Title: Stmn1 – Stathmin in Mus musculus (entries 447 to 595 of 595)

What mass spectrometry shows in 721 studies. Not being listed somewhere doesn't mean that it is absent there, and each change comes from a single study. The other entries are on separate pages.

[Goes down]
Eif4a1 knockout vs wild type [splenic B cells from Cd23-cre mice activated for 24 h on CD40L-expressing feeder cells with IL-4]: 1.6-fold (n=3)
MYCi361 vs untreated, both activated [primary B cells from mouse lymph nodes]: 1.7-fold (n=3)
TLR9 ligand added vs none, in wild-type B cells stimulated with anti-IgM and anti-CD40 [splenic CD23+ B cells from mice, purified and stimulated in vitro]: 1.9-fold (n=4)
TLR9 ligand added vs none, in Rock1 knockout B cells stimulated with anti-IgM and anti-CD40 [splenic CD23+ B cells from mice, purified and stimulated in vitro]: 1.7-fold (n=4)
FOXO inhibitor vs none, both under mTOR inhibitor for 2 days [single pre-implantation mouse embryos]: 1.5-fold (n=5)
Compound 27 Elovl1 inhibitor (7 days) vs vehicle [membrane fraction of bone marrow cells from INR leukemic mice co-cultured with bone marrow endothelial cells]: 2-fold (n=3)
LPS (48 h) vs untreated, wild type [bone marrow-derived macrophages from mice]: 2.3-fold (n=3)
leukemia with heterozygous mutant IL7R vs control pro/pre-B cells [sorted CD45-intermediate B220-intermediate IgM-negative pro- and pre-B cell precursors from bone marrow of mice]: 1.8-fold (n=3)
4 weeks vs 1 week of age [brain of C57BL/6J mice]: 3.8-fold (n=9)
FOXK1 overexpression vs empty vector, both activated with CD3/CD28 for 48 h [primary CD4+ T cells from mice transduced with a Foxk1 vector vs primary CD4+ T cells from mice transduced with an empty vector]: 1.7-fold (n=4)
CD3/CD28 activation for 24 h vs non-stimulated, empty vector [primary CD4+ T cells from mice transduced with an empty vector]: 3.5-fold (n=4)
CD3/CD28 activation for 48 h vs non-stimulated, empty vector [primary CD4+ T cells from mice transduced with an empty vector]: 5.5-fold (n=4)
DSS-induced colitis vs healthy control [colon of adult C57BL/6 mice]: 1.6-fold (n=2)
C. rodentium-attached vs non-attached cells, wild-type infection at 6 dpi [EpCAM+ colonic epithelial cells sorted from distal colon of C57BL/6 mice]: 2.4-fold (n=3)
C. rodentium-attached vs non-attached cells, CRM12 infection at 6 dpi [EpCAM+ colonic epithelial cells sorted from distal colon of C57BL/6 mice]: 1.9-fold (n=3)
2i + LIF medium vs serum + LIF medium [46C mouse embryonic stem cells]: 1.9-fold (n=2)
wild-type LSD1 rescue vs Lsd1 knockout [mouse CCE embryonic stem cells]: 1.5-fold (n=4)
epiblast-like cells (48 h differentiation) vs naive embryonic stem cells, both wild type [epiblast-like cells differentiated for 48 h from mouse J1 embryonic stem cells vs naive mouse J1 embryonic stem cells cultured in 2i/LIF]: 1.6-fold (n=3)
Elp3 knockout vs control, both DMSO [mouse EPP2 pancreatic cancer cells with doxycycline-induced Cas9]: 1.5-fold (n=5)
cyclopiazonic acid (36 h) vs untreated [cranial motor neurons induced from mouse embryonic stem cells]: 1.6-fold (n=2)
72 h vs 0 h [mouse embryonic stem cell-derived gastruloids]: 2.4-fold (n=3)
96 h vs 0 h [mouse embryonic stem cell-derived gastruloids]: 2.7-fold (n=3)
120 h vs 0 h [mouse embryonic stem cell-derived gastruloids]: 1.9-fold (n=3)
TGFB1 vs untreated, in wild-type hepatocytes [conditioned medium (secretome) of cultured wild-type mouse hepatocytes]: 2.5-fold (n=4)
hypoxia (10% O2) 24 h vs normoxia [mouse HL-1 cardiomyocyte cells]: 1.9-fold (n=3)
hypoxia (10% O2) 48 h vs normoxia [mouse HL-1 cardiomyocyte cells]: 1.9-fold (n=3)
day 4 neutrophils vs day 0 progenitors, control cells [neutrophils differentiated from mouse Hoxb8 cells for 4 days vs mouse Hoxb8 cell-derived progenitors, before differentiation]: 2.1-fold (n=3)
Kras G12D induction (doxycycline 24 h) vs uninduced [RNA-crosslinked protein interface fraction (OOPS) of mouse iKras pancreatic ductal adenocarcinoma cells]: 1.8-fold (n=6)
LPS (24 h) vs untreated, in Kdm5b knockout cells [immortalized adult-derived mouse microglial (IMG) cells]: 1.7-fold (n=3)
differentiated enterocyte-like state (Wnt inhibition with IWP-2) vs crypt-like state (Wnt stimulation with CHIR99021) [mini-gut organoids grown from mouse Lgr5+ intestinal stem cells in Matrigel]: 2.8-fold (n=3)
differentiated (Wnt inhibition, IWP-2) vs crypt-like (Wnt stimulation, CHIR99021) [mini-gut organoids grown in Matrigel from mouse Lgr5+ intestinal stem cells]: 2.8-fold (n=3)
Mycobacterium tuberculosis infection (MOI 5, 24 h) vs uninfected [J774.2 mouse macrophage cells]: 1.5-fold (n=3)
4 weeks vs 1 week of age [kidney of C57BL/6J mice]: 4.9-fold (n=10)
postnatal day 1 vs embryonic day 15.5, wild type [whole lenses of postnatal day 1 C57BL/6J mice vs whole lenses of embryonic day 15.5 C57BL/6J mice]: 2-fold (n=3)
NPLC0393 vs no NPLC0393, both with CCl4 [liver of male C57BL/6 mice]: 3.6-fold (n=3)
4 weeks vs 1 week of age [liver of C57BL/6J mice]: 2.9-fold (n=10)
Suox knockout vs wild type [liver of mice]: 2.1-fold (n=5)
450 mOsm/l medium vs 350 mOsm/l control, both at 37 °C [quiescent primary lung fibroblasts from mice, grown to confluence in culture]: 1.8-fold (n=2)
32 °C vs 37 °C, both in 350 mOsm/l medium [quiescent primary lung fibroblasts from mice, grown to confluence in culture]: 1.8-fold (n=2)
IgE and IL-33 vs untreated [cultured primary mouse mast cells]: 1.6-fold (n=4)
IgE, IL-4 and IL-33 vs untreated [cultured primary mouse mast cells]: 1.8-fold (n=4)
day 21 vs day 7 of osteogenic differentiation [matrix vesicles isolated from extracellular matrix of MC3T3-E1 mouse osteoblast cultures]: 1.5-fold (n=3)
osmotic stress (sucrose 450 mosm/L, 24 h) vs control medium, both Bpgm knockdown [mouse embryonic fibroblast (MEF) cells]: 1.9-fold (n=5)
postnatal day 5 vs day 2 [oocytes isolated from mouse ovaries]: 1.8-fold (n=6)
postnatal day 10 vs day 5 [oocytes isolated from mouse ovaries]: 1.5-fold (n=6)
24 h 2D culture of primary hepatocytes vs whole liver [primary hepatocytes isolated from liver of adult male C57BL/6NTac mice and 2D-cultured vs liver of adult male C57BL/6NTac mice]: 2.3-fold (n=8)
ERK inhibitor (24 h) vs DMSO [primary myoblasts isolated from mouse gastrocnemius muscle and expanded in culture]: 4-fold (n=3)
heat stress vs control [mouse RAW264.7 macrophage cells]: 1.7-fold (n=3)
Ube2h conditional knockout (Vav1-Cre) vs wild type [sorted blood reticulocytes of mice]: 1.3-fold (n=3)
Maea conditional knockout (Vav1-Cre) vs wild type [sorted blood reticulocytes of mice]: 1.4-fold (n=2)
imiquimod with vehicle gel vs vehicle gel only [back skin of adult mice]: 2.4-fold (n=6)
zileuton vs vehicle gel, both with imiquimod [back skin of adult mice]: 2-fold (n=6)
cligosiban vs vehicle gel, both with imiquimod [back skin of adult mice]: 1.5-fold (n=6)
zygotene vs leptotene spermatocytes [sorted male germ cells from mouse testis]: 1.8-fold (n=3)
4 weeks vs 1 week of age [spleen of C57BL/6J mice]: 2-fold (n=10)
8 weeks vs 4 weeks of age [spleen of C57BL/6J mice]: 1.5-fold (n=10)
human aromatase overexpression (AROM+) vs wild type [testis of 11-month-old male mice]: 1.7-fold (n=3)
pathogenic Th2 (TSLP + anti-GITR) vs classical Th2 polarisation, in HDAC1 knockout cells [in vitro polarised CD4+ T cells from spleen and lymph nodes of mice]: 1.5-fold (n=4)
IL-1β and IL-23 (psoriatic) vs IL-7 alone (homeostatic) [in vitro-expanded IL-17-producing γδ T cells from mouse lymph nodes]: 1.8-fold (n=12)

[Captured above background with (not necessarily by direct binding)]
TH-Cre;Rosa26-TurboID biotinylated-protein pull-down vs wild-type without TurboID [streptavidin pull-downs from brainstem of adult mice]: 2-fold (n=3)
PSD95 turboID vs no turboID [streptavidin pull-downs of biotinylated proteins from mouse cortical neurons]: quantified only in PSD95 turboID (n=2)
RHEB BioID pull-down vs luciferase BioID control [BioID streptavidin pull-downs from cultured mouse cortical neurons]: 2.1-fold (n=3)
TUBA4A pull-down vs GFP alone [affinity pull-downs from cultured mouse cells]: 2.9-fold (n=8)
wild-type Morc3-3xFLAG rescue pull-down vs untagged control pull-down [anti-FLAG pull-downs from crosslinked chromatin of mouse embryonic stem cells]: quantified only in Morc3 wt rescue (n=3)
EGFP-Fis1 pull-down vs EGFP-OMP25 pull-down [anti-GFP pull-downs from mouse fibroblasts expressing EGFP-tagged bait]: quantified only in Fis1 bait (n=3)
Advillin-Cre TurboID vs Cre-negative control, both given biotin water [streptavidin pull-downs from plantar paw skin of adult mice fed biotin water]: quantified only in TurboID peripheral terminals (n=9)
SSBP1 antibody vs PABPC1 antibody [antibody-guided proximity-labeling pull-downs from mouse RAW264.7 macrophage cells]: 2.7-fold (n=3)
PSD-targeted TurboID vs no TurboID [streptavidin pull-downs from somatosensory cortex of Sim1-Cre mice (layer 5 PT neurons)]: quantified only in Sim1 PSD (n=2)

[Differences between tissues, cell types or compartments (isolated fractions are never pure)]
MDVs vs parental mitochondria, PINK1 wild-type [Mus musculus brain]: 6.8-fold higher (n=3)
MDVs vs parental mitochondria, PINK1 knockout [Mus musculus brain]: 4.4-fold higher (n=3)
isolated brain endothelial cells vs full brain tissue [Mus musculus]: 11-fold lower (n=4)
cerebellum vs hippocampus, males [Mus musculus synaptic membranes]: 1.8-fold lower (n=4)
cerebellum vs frontal cortex [Mus musculus]: 2.4-fold lower (n=8)
secretory progenitors and deep crypt secretory cells vs stem cells [Mus musculus]: 2.3-fold lower (n=3)
GFP-positive interneurons vs GFP-negative cells, both from sham mice [Mus musculus]: 4.7-fold higher (n=6)
GFP-positive interneurons vs GFP-negative cells, both sham [Mus musculus]: 2.7-fold higher (n=6)
dentate gyrus granule cells vs CA pyramidal cells [Mus musculus]: 1.8-fold higher (n=2)
hippocampus vs cerebral cortex [Mus musculus]: 2.2-fold lower (n=16)
kidney vs brain [Mus musculus]: 8-fold lower (n=2)
kidney vs brain [Mus musculus]: 5.2-fold lower (n=2)
kidney vs liver, ZT4 [Mus musculus nuclear extract]: 4-fold higher (n=3)
kidney vs liver, ZT7 [Mus musculus nuclear extract]: 3.4-fold higher (n=3)
Lgr5-high cells vs Lgr5-low cells [Mus musculus]: 2.3-fold higher (n=12)
liver vs brain [Mus musculus]: 6-fold lower (n=2)
liver vs brain [Mus musculus]: 4.8-fold lower (n=2)
lung vs kidney [Mus musculus]: quantified only in lung (n=3)
lung vs liver, ZT7 [Mus musculus nuclear extract]: 10-fold higher (n=3)
lung vs liver, ZT10 [Mus musculus nuclear extract]: 3.3-fold higher (n=3)
nucleus vs whole cell input [mouse neural stem cells]: 12-fold lower (n=4)
nucleus vs cytosol [mouse neural stem cells]: 29-fold lower (n=4)
pDC vs cDC1 [Mus musculus]: 2.5-fold lower (n=4)
pDC vs cDC2 [Mus musculus]: 1.9-fold lower (n=4)
epithelial cell-enriched fraction vs whole jejunum tissue [Mus musculus]: 2.1-fold lower (n=9)
TIS vs parental cell lysate [Mus musculus T-cell blasts]: 3.6-fold higher (n=3)
exosomes vs parental cell lysate [Mus musculus T-cell blasts]: 3.7-fold lower (n=3)
telencephalon vs cerebellum [Mus musculus]: 2.9-fold higher (n=4)
thymus vs spleen [Mus musculus]: 4.5-fold higher (n=3)

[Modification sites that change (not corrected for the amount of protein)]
S16 phosphorylation (P54227): insulin (100 nM, 10 min) vs no insulin, in dexamethasone-treated cells [mouse 3T3-L1 adipocytes differentiated in culture]: 2.3-fold higher (n=4)
S16 phosphorylation (P54227): insulin (100 nM, 10 min) vs no insulin, in TNF-treated cells [mouse 3T3-L1 adipocytes differentiated in culture]: 2.2-fold higher (n=4)
S16 phosphorylation (P54227): insulin (100 nM, 10 min) vs no insulin, in MPQ-treated cells [mouse 3T3-L1 adipocytes differentiated in culture]: 2.2-fold higher (n=4)
S16 phosphorylation (P54227): insulin (100 nM, 10 min) vs no insulin, in antimycin A-treated cells [mouse 3T3-L1 adipocytes differentiated in culture]: 2.3-fold higher (n=4); this study has 4 more such comparisons
S16 phosphorylation (P54227): JAK2 V617F vs wild-type JAK2, both untreated [mouse Ba/F3 pro-B cells expressing JAK2]: 3.5-fold higher (n=4)
S16 phosphorylation (P54227): EPO vs untreated, wild-type JAK2 [mouse Ba/F3 pro-B cells expressing JAK2]: 3-fold higher (n=4)
S16 phosphorylation (P54227): ruxolitinib and EPO vs EPO alone, wild-type JAK2 [mouse Ba/F3 pro-B cells expressing JAK2]: 3.5-fold lower (n=4)
S16 phosphorylation (P54227): Ybx1 shRNA knockdown vs non-targeting shRNA [mouse Ba/F3 pro-B cells expressing JAK2 V617F]: 1.8-fold higher (n=4)
S16 phosphorylation (P54227): HBSS starvation (1 h) vs fed DMEM, in ULK1-re-expressing cells [ULK1/ULK2 double knockout mouse embryonic fibroblasts]: 3.1-fold lower (n=5)
S16 phosphorylation (P54227): 30 min of epiblast-like cell induction vs untreated [mouse embryonic stem cells (E14TG2a) differentiated towards epiblast-like cells]: 5.5-fold higher (n=4)
S16 phosphorylation (P54227): 72 h of epiblast-like cell induction vs untreated [mouse embryonic stem cells (E14TG2a) differentiated towards epiblast-like cells]: 3.1-fold higher (n=4)
S16 phosphorylation (P54227): 450 mOsm/l medium vs 350 mOsm/l control, both at 37 °C [quiescent primary lung fibroblasts from mice, grown to confluence in culture]: 1.9-fold lower (n=2)
S16 phosphorylation (P54227): Fgfr2 lacking exon 18 overexpression vs GFP [mouse NMuMG mammary epithelial cells stably expressing the indicated construct]: 2.2-fold lower (n=4)
S16 phosphorylation (P54227): Fgfr2 lacking exon 18 vs full-length Fgfr2 [mouse NMuMG mammary epithelial cells stably expressing the indicated construct]: 1.7-fold lower (n=4)
S16 phosphorylation (P54227): Fgfr2 lacking exon 18 fused to Bicc1 vs full-length Fgfr2 fused to Bicc1 [mouse NMuMG mammary epithelial cells stably expressing the indicated construct]: 2-fold lower (n=3)
S25 phosphorylation (P54227): BCNU and auranofin (2 h) vs untreated, both without insulin [3T3-L1 adipocytes differentiated in culture from fibroblasts]: 2.7-fold higher (n=4)
S25 phosphorylation (P54227): BCNU and auranofin (2 h) vs untreated, both stimulated with insulin [3T3-L1 adipocytes differentiated in culture from fibroblasts]: 2.5-fold higher (n=4)
S25 phosphorylation (P54227): insulin stimulation vs no insulin, both untreated [3T3-L1 adipocytes differentiated in culture from fibroblasts]: 9.4-fold higher (n=4)
S25 phosphorylation (P54227): insulin (100 nM, 10 min) vs no insulin, in control cells [mouse 3T3-L1 adipocytes differentiated in culture]: 3.9-fold higher (n=6)
S25 phosphorylation (P54227): insulin (100 nM, 10 min) vs no insulin, in dexamethasone-treated cells [mouse 3T3-L1 adipocytes differentiated in culture]: 8.2-fold higher (n=4)
S25 phosphorylation (P54227): insulin (100 nM, 10 min) vs no insulin, in MPQ-treated cells [mouse 3T3-L1 adipocytes differentiated in culture]: 4.7-fold higher (n=4)
S25 phosphorylation (P54227): insulin (100 nM, 10 min) vs no insulin, in antimycin A-treated cells [mouse 3T3-L1 adipocytes differentiated in culture]: 3.9-fold higher (n=4); this study has 2 more such comparisons
S25 phosphorylation (P54227): JAK2 V617F vs wild-type JAK2, both untreated [mouse Ba/F3 pro-B cells expressing JAK2]: 5-fold higher (n=4)
S25 phosphorylation (P54227): EPO vs untreated, wild-type JAK2 [mouse Ba/F3 pro-B cells expressing JAK2]: 4.2-fold higher (n=4)
S25 phosphorylation (P54227): ruxolitinib and EPO vs EPO alone, wild-type JAK2 [mouse Ba/F3 pro-B cells expressing JAK2]: 5-fold lower (n=4)
S25 phosphorylation (P54227): quizartinib (24 h) vs untreated [mouse Ba/F3 cells expressing FLT3-ITD with the insertion in the juxtamembrane domain]: 2.3-fold lower (n=4)
S25 phosphorylation (P54227): HBSS starvation (1 h) vs fed DMEM, in ULK1-re-expressing cells [ULK1/ULK2 double knockout mouse embryonic fibroblasts]: 2.6-fold lower (n=5)
S25 phosphorylation (P54227): 30 min of epiblast-like cell induction vs untreated [mouse embryonic stem cells (E14TG2a) differentiated towards epiblast-like cells]: 6.9-fold higher (n=4)
S25 phosphorylation (P54227): 450 mOsm/l medium vs 350 mOsm/l control, both at 37 °C [quiescent primary lung fibroblasts from mice, grown to confluence in culture]: 2.6-fold lower (n=2)
S25 phosphorylation (P54227): 32 °C vs 37 °C, both in 350 mOsm/l medium [quiescent primary lung fibroblasts from mice, grown to confluence in culture]: 4-fold lower (n=2)
S25 phosphorylation (P54227): Fgfr2 lacking exon 18 overexpression vs GFP [mouse NMuMG mammary epithelial cells stably expressing the indicated construct]: 1.8-fold higher (n=4)
S25 phosphorylation (P54227): Fgfr2 lacking exon 18 vs full-length Fgfr2 [mouse NMuMG mammary epithelial cells stably expressing the indicated construct]: 1.7-fold higher (n=4)
S38 phosphorylation (P54227): insulin (100 nM, 10 min) vs no insulin, in control cells [mouse 3T3-L1 adipocytes differentiated in culture]: 2.3-fold higher (n=6)
S38 phosphorylation (P54227): insulin (100 nM, 10 min) vs no insulin, in dexamethasone-treated cells [mouse 3T3-L1 adipocytes differentiated in culture]: 2.8-fold higher (n=4)
S38 phosphorylation (P54227): insulin (100 nM, 10 min) vs no insulin, in MPQ-treated cells [mouse 3T3-L1 adipocytes differentiated in culture]: 2.9-fold higher (n=4)
S38 phosphorylation (P54227): insulin (100 nM, 10 min) vs no insulin, in antimycin A-treated cells [mouse 3T3-L1 adipocytes differentiated in culture]: 2-fold higher (n=4); this study has 3 more such comparisons
S38 phosphorylation (P54227): JAK2 V617F vs wild-type JAK2, both untreated [mouse Ba/F3 pro-B cells expressing JAK2]: 1.5-fold higher (n=4)
S38 phosphorylation (P54227): HBSS starvation (1 h) vs fed DMEM, in ULK1-re-expressing cells [ULK1/ULK2 double knockout mouse embryonic fibroblasts]: 1.9-fold lower (n=5)
S38 phosphorylation (P54227): etoposide (0.5 µM, 4 h) vs untreated [mouse embryonic stem cells grown in SILAC medium]: 1.6-fold lower (n=2)
S38 phosphorylation (P54227): 450 mOsm/l medium vs 350 mOsm/l control, both at 37 °C [quiescent primary lung fibroblasts from mice, grown to confluence in culture]: 1.9-fold lower (n=2)
S38 phosphorylation (P54227): 32 °C vs 37 °C, both in 350 mOsm/l medium [quiescent primary lung fibroblasts from mice, grown to confluence in culture]: 4.1-fold lower (n=2)
S46 phosphorylation (P54227): HBSS starvation (1 h) vs fed DMEM, in ULK1-re-expressing cells [ULK1/ULK2 double knockout mouse embryonic fibroblasts]: 1.7-fold lower (n=5)
S63 phosphorylation (P54227): TNF vs untreated, both insulin-stimulated [mouse 3T3-L1 adipocytes differentiated in culture]: 5-fold higher (n=4)
S63 phosphorylation (P54227): TNF vs untreated, both unstimulated [mouse 3T3-L1 adipocytes differentiated in culture]: 4.3-fold higher (n=4)
S63 phosphorylation (P54227): Ybx1 shRNA knockdown vs non-targeting shRNA [mouse Ba/F3 pro-B cells expressing JAK2 V617F]: 1.7-fold lower (n=4)
S63 phosphorylation (P54227): HBSS starvation (1 h) vs fed DMEM, in ULK1-re-expressing cells [ULK1/ULK2 double knockout mouse embryonic fibroblasts]: 2.5-fold lower (n=5)
S63 phosphorylation (P54227): enalapril and metoprolol vs saline, in sham-operated mice [left ventricle tissue of adult mice]: 3.3-fold lower (n=6)
S63 phosphorylation (P54227): 48 h after partial hepatectomy vs before (0 h) [liver of mice undergoing partial hepatectomy]: 15-fold higher (n=2)
S63 phosphorylation (P54227): long-acting glucagon analogue vs vehicle, chow diet [liver of mice]: 4.4-fold higher (n=4)
S63 phosphorylation (P54227): Fgfr2 lacking exon 18 overexpression vs GFP [mouse NMuMG mammary epithelial cells stably expressing the indicated construct]: 1.9-fold lower (n=4)
S63 phosphorylation (P54227): Fgfr2 lacking exon 18 vs full-length Fgfr2 [mouse NMuMG mammary epithelial cells stably expressing the indicated construct]: 1.5-fold lower (n=4)
S63 phosphorylation (P54227): Fgfr2 lacking exon 18 fused to Bicc1 vs full-length Fgfr2 fused to Bicc1 [mouse NMuMG mammary epithelial cells stably expressing the indicated construct]: 1.7-fold lower (n=3)